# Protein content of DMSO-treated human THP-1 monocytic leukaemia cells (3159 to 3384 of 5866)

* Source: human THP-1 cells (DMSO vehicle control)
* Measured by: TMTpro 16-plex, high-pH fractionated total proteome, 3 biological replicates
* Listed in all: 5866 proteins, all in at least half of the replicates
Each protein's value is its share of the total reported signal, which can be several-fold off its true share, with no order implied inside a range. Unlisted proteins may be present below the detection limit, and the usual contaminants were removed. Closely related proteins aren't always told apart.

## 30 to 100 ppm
gene_name	protein_name
ACADSB	Short/branched chain specific acyl-CoA dehydrogenase, mitochondrial
ACBD5	Acyl-CoA-binding domain-containing protein 5
ADAM17	Disintegrin and metalloproteinase domain-containing protein 17
ADI1	Acireductone dioxygenase
ADNP2	Activity-dependent neuroprotector homeobox protein 2
AGK	Acylglycerol kinase, mitochondrial
AGO2	Protein argonaute-2
ALG1	Chitobiosyldiphosphodolichol beta-mannosyltransferase
ALG8	Dolichyl pyrophosphate Glc1Man9GlcNAc2 alpha-1,3-glucosyltransferase
ANKLE2	Ankyrin repeat and LEM domain-containing protein 2
APOOL	MICOS complex subunit MIC27
APP	Amyloid-beta precursor protein
ARFIP1	Arfaptin-1
ARGLU1	Arginine and glutamate-rich protein 1
ARHGAP18	Rho GTPase-activating protein 18
ARMH3	Armadillo-like helical domain-containing protein 3
ARRB1	Beta-arrestin-1
ATP5IF1	ATPase inhibitor, mitochondrial
ATP6V0A2	V-type proton ATPase 116 kDa subunit a 2
ATXN2	Ataxin-2
AURKA	Aurora kinase A
BAG1	BAG family molecular chaperone regulator 1
BCL2	Apoptosis regulator Bcl-2
BRI3BP	BRI3-binding protein
BST1	ADP-ribosyl cyclase/cyclic ADP-ribose hydrolase 2
BUD31	Protein BUD31 homolog
C1orf50	Uncharacterized protein C1orf50
CAND2	Cullin-associated NEDD8-dissociated protein 2
CASP3	Caspase-3
CCNDBP1	Cyclin-D1-binding protein 1
CD44	CD44 antigen
CDK13	Cyclin-dependent kinase 13
CDK7	Cyclin-dependent kinase 7
CFAP20	Cilia- and flagella-associated protein 20
CGGBP1	CGG triplet repeat-binding protein 1
CHD2	Chromodomain-helicase-DNA-binding protein 2
CHMP1A	Charged multivesicular body protein 1a
CHMP3	Charged multivesicular body protein 3
CLSPN	Claspin
CMC1	COX assembly mitochondrial protein homolog
COG7	Conserved oligomeric Golgi complex subunit 7
COMMD3	COMM domain-containing protein 3
COMMD7	COMM domain-containing protein 7
COX5A	Cytochrome c oxidase subunit 5A, mitochondrial
COX7C	Cytochrome c oxidase subunit 7C, mitochondrial
CPVL	Probable serine carboxypeptidase CPVL
CRELD2	Protein disulfide isomerase CRELD2
CWC15	Spliceosome-associated protein CWC15 homolog
CXorf38	Uncharacterized protein CXorf38
CYB5R1	NADH-cytochrome b5 reductase 1
CYB5R4	Cytochrome b5 reductase 4
DBI	Acyl-CoA-binding protein
DCTN3	Dynactin subunit 3
DDX19B	ATP-dependent RNA helicase DDX19B
DDX52	Probable ATP-dependent RNA helicase DDX52
DHX33	ATP-dependent RNA helicase DHX33
DHX35	Probable ATP-dependent RNA helicase DHX35
DIS3L2	DIS3-like exonuclease 2
DNAAF10	Dynein axonemal assembly factor 10
DNAJB6	DnaJ homolog subfamily B member 6
DNAJC21	DnaJ homolog subfamily C member 21
DNPEP	Aspartyl aminopeptidase
DYNLT1	Dynein light chain Tctex-type 1
ECT2	Protein ECT2
EEF2K	Eukaryotic elongation factor 2 kinase
EIF1AD	Probable RNA-binding protein EIF1AD
EIF2D	Eukaryotic translation initiation factor 2D
ELANE	Neutrophil elastase
ELOC	Elongin-C
ELP4	Elongator complex protein 4
EML2	Echinoderm microtubule-associated protein-like 2
ERAL1	GTPase Era, mitochondrial
ESS2	Splicing factor ESS-2 homolog
EVL	Ena/VASP-like protein
FLI1	Friend leukemia integration 1 transcription factor
FOXJ3	Forkhead box protein J3
FOXK1	Forkhead box protein K1
FSAF1	40S small subunit processome assembly factor 1
GDAP2	Ganglioside-induced differentiation-associated protein 2
GLE1	mRNA export factor GLE1
GLRX	Glutaredoxin-1
GNB1	Guanine nucleotide-binding protein G(I)/G(S)/G(T) subunit beta-1
GNL1	Guanine nucleotide-binding protein-like 1
GOLGA4	Golgin subfamily A member 4
GOLM1	Golgi membrane protein 1
GOT1	Aspartate aminotransferase, cytoplasmic
GPAT4	Glycerol-3-phosphate acyltransferase 4
GSE1	Genetic suppressor element 1
GUK1	Guanylate kinase
GYG1	Glycogenin-1
H1-3	Histone H1.3
HAGH	Hydroxyacylglutathione hydrolase, mitochondrial
HMCES	Abasic site processing protein HMCES
IGBP1	Immunoglobulin-binding protein 1
IL18	Interleukin-18
INTS14	Integrator complex subunit 14
ISG20L2	Interferon-stimulated 20 kDa exonuclease-like 2
ITGAM	Integrin alpha-M
ITPRID2	Protein ITPRID2
JPT2	Jupiter microtubule associated homolog 2
KDM2A	Lysine-specific demethylase 2A
KDM2B	Lysine-specific demethylase 2B
KLHDC4	Kelch domain-containing protein 4
LAMP2	Lysosome-associated membrane glycoprotein 2
LANCL1	Glutathione S-transferase LANCL1
LPP	Lipoma-preferred partner
LRRC8A	Volume-regulated anion channel subunit LRRC8A
LSM6	U6 snRNA-associated Sm-like protein LSm6
MACROH2A2	Core histone macro-H2A.2
MAP2K1	Dual specificity mitogen-activated protein kinase kinase 1
MED16	Mediator of RNA polymerase II transcription subunit 16
MGAT2	Alpha-1,6-mannosyl-glycoprotein 2-beta-N-acetylglucosaminyltransferase
MICOS13	MICOS complex subunit MIC13
MPDU1	Mannose-P-dolichol utilization defect 1 protein
MRPL3	Large ribosomal subunit protein uL3m
MRPL38	Large ribosomal subunit protein mL38
MRPL53	Large ribosomal subunit protein mL53
MRPL54	Large ribosomal subunit protein mL54
MRPS10	Small ribosomal subunit protein uS10m
MRPS18B	Small ribosomal subunit protein mS40
MRPS34	Small ribosomal subunit protein mS34
MTERF3	Transcription termination factor 3, mitochondrial
MTF2	Metal-response element-binding transcription factor 2
MTM1	Myotubularin
MTMR6	Phosphatidylinositol-3,5-bisphosphate 3-phosphatase MTMR6
MTMR9	Myotubularin-related protein 9
MZT2B	Mitotic-spindle organizing protein 2B
NAGK	N-acetyl-D-glucosamine kinase
NCAM1	Neural cell adhesion molecule 1
NCF1B	Putative neutrophil cytosol factor 1B
NDRG3	Protein NDRG3
NFRKB	Nuclear factor related to kappa-B-binding protein
NKAP	NF-kappa-B-activating protein
NOL10	Nucleolar protein 10
NOL7	U3 small nucleolar RNA-associated protein NOL7
NOP16	Nucleolar protein 16
NSRP1	Nuclear speckle splicing regulatory protein 1
NT5C	5'(3')-deoxyribonucleotidase, cytosolic type
NUDCD2	NudC domain-containing protein 2
ODR4	Protein odr-4 homolog
OTUD6B	Deubiquitinase OTUD6B
OTX1	Homeobox protein OTX1
PDE3B	cGMP-inhibited 3',5'-cyclic phosphodiesterase 3B
PIBF1	Progesterone-induced-blocking factor 1
PIK3CG	Phosphatidylinositol 4,5-bisphosphate 3-kinase catalytic subunit gamma isoform
PIN4	Peptidyl-prolyl cis-trans isomerase NIMA-interacting 4
PIP4K2A	Phosphatidylinositol 5-phosphate 4-kinase type-2 alpha
PIR	Pirin
PLD4	5'-3' exonuclease PLD4
PMVK	Phosphomevalonate kinase
POLA2	DNA polymerase alpha subunit B
POMP	Proteasome maturation protein
PPFIBP1	Liprin-beta-1
PPM1B	Protein phosphatase 1B
PPP1CC	Serine/threonine-protein phosphatase PP1-gamma catalytic subunit
PPP6R2	Serine/threonine-protein phosphatase 6 regulatory subunit 2
PRRC2B	Protein PRRC2B
PTDSS1	Phosphatidylserine synthase 1
PTGR1	Prostaglandin reductase 1
PTP4A1	Protein tyrosine phosphatase type IVA 1
PTPN9	Tyrosine-protein phosphatase non-receptor type 9
PTRH2	Peptidyl-tRNA hydrolase 2, mitochondrial
PUS7L	Pseudouridylate synthase PUS7L
PXMP2	Peroxisomal membrane protein 2
PYCR1	Pyrroline-5-carboxylate reductase 1, mitochondrial
RAB4A	Ras-related protein Rab-4A
RAB5A	Ras-related protein Rab-5A
RAB6A	Ras-related protein Rab-6A
RAPGEF6	Rap guanine nucleotide exchange factor 6
RASSF2	Ras association domain-containing protein 2
RFX5	DNA-binding protein RFX5
RNF214	RING finger protein 214
RPS21	Small ribosomal subunit protein eS21
S100A8	Protein S100-A8
SCPEP1	Retinoid-inducible serine carboxypeptidase
SDC2	Syndecan-2
SGTB	Small glutamine-rich tetratricopeptide repeat-containing protein beta
SH3BGRL3	SH3 domain-binding glutamic acid-rich-like protein 3
SIRT6	NAD-dependent protein deacylase sirtuin-6
SMG5	Nonsense-mediated mRNA decay factor SMG5
SMG8	Nonsense-mediated mRNA decay factor SMG8
SNX18	Sorting nexin-18
SRSF10	Serine/arginine-rich splicing factor 10
STK17B	Serine/threonine-protein kinase 17B
STK3	Serine/threonine-protein kinase 3
STRN	Striatin
STX4	Syntaxin-4
SYNE3	Nesprin-3
TADA3	Transcriptional adapter 3
TAF4	Transcription initiation factor TFIID subunit 4
TDP1	Tyrosyl-DNA phosphodiesterase 1
TERF2	Telomeric repeat-binding factor 2
THBD	Thrombomodulin
TIMM23	Mitochondrial import inner membrane translocase subunit Tim23
TIMMDC1	Complex I assembly factor TIMMDC1, mitochondrial
TM9SF2	Transmembrane 9 superfamily member 2
TM9SF3	Transmembrane 9 superfamily member 3
TM9SF4	Transmembrane 9 superfamily member 4
TMCO1	Calcium load-activated calcium channel
TMED7	Transmembrane emp24 domain-containing protein 7
TMEM263	Transmembrane protein 263
TNFAIP2	Tumor necrosis factor alpha-induced protein 2
TRA2B	Transformer-2 protein homolog beta
TRAPPC4	Trafficking protein particle complex subunit 4
TRIM11	E3 ubiquitin-protein ligase TRIM11
TRIP10	Cdc42-interacting protein 4
TRMT1	tRNA (guanine(26)-N(2))-dimethyltransferase
TYK2	Non-receptor tyrosine-protein kinase TYK2
UBE2V2	Ubiquitin-conjugating enzyme E2 variant 2
UBQLN2	Ubiquilin-2
UEVLD	Ubiquitin-conjugating enzyme E2 variant 3
UGT3A2	UDP-glucuronosyltransferase 3A2
UNC93B1	Protein unc-93 homolog B1
Uncharacterized	Uncharacterized protein FLJ45252
UXS1	UDP-glucuronic acid decarboxylase 1
VPS37A	Vacuolar protein sorting-associated protein 37A
WDFY3	WD repeat and FYVE domain-containing protein 3
WDR11	WD repeat-containing protein 11
WDR46	WD repeat-containing protein 46
WWP2	NEDD4-like E3 ubiquitin-protein ligase WWP2
YEATS4	YEATS domain-containing protein 4
YTHDC1	YTH domain-containing protein 1
ZBTB8OS	Protein archease
ZFYVE16	Zinc finger FYVE domain-containing protein 16
ZMYND11	Zinc finger MYND domain-containing protein 11
ZNF326	DBIRD complex subunit ZNF326